## Sus scrofa KIRREL1 – Kin of IRRE-like protein 1 isoform 1

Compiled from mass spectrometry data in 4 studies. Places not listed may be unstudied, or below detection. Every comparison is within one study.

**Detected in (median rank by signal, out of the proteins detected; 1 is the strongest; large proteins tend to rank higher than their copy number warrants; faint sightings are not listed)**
- glomerulus: #310 of 1400 (1 study)
- anterior pituitary cells: #2000 of 6400 (1 study)
- pancreas: #2700 of 6900 (1 study)
- pancreatic ductal organoids: #5400 of 8300 (1 study)